# Homo sapiens SLC4A3 – Anion exchange protein 3

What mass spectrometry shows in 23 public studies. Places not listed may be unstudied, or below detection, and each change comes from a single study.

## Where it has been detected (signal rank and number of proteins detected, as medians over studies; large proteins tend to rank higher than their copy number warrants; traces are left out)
• skeletal muscle myotubes | no. 320 of 3600 (1 study)
• heart | no. 1800 of 4300 (2 studies, 1300 to 2200)
• heart left ventricle | no. 2400 of 6800 (2 studies, 2400 to 2500)
• substantia nigra | no. 2200 of 5000 (2 studies, 1900 to 2400)
• myocardium | no. 1800 of 2800 (1 study)
• left ventricle | no. 2700 of 6100 (2 studies, 2300 to 3100)
• CA1 region of hippocampus | no. 2600 of 5300 (1 study)
• hippocampus | no. 2800 of 5300 (1 study)
• interventricular septum | no. 2900 of 5400 (1 study)
• cerebral cortex | no. 3200 of 6100 (2 studies, 2800 to 3700)
• right atrial appendage | no. 2600 of 3900 (1 study)
• perirhinal cortex | no. 3000 of 4900 (1 study)
• right atrium | no. 3100 of 5200 (1 study)
• prefrontal cortex | no. 4100 of 8500 (1 study)
• left atrium | no. 3200 of 5300 (1 study)
• entorhinal cortex | no. 3200 of 4800 (1 study)
• white matter | no. 4100 of 6900 (1 study)
• AML cells | no. 3900 of 6000 (1 study)
• Mast97 cells | no. 5900 of 8700 (1 study)

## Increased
• MVA infection (12 h) vs mock-infected (12 h) — PMA-differentiated human THP-1 macrophages — 2x (n=2)
• MVA infection with cytosine arabinoside (12 h) vs mock-infected (12 h) — PMA-differentiated human THP-1 macrophages — 2.1x (n=2)

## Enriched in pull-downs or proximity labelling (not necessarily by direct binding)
• SLC4A3 pull-down vs GFP alone — StrepTactin pull-downs from doxycycline-induced human HEK 293 cells overexpressing a Strep-HA-tagged bait — quantified only in SLC4A3 (n=2)

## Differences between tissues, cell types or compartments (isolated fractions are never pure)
• density fraction 8 vs fraction 1 — extracellular vesicles isolated by density gradient from postmortem brain tissue of individuals with Alzheimer's disease — 2.7x lower (n=5)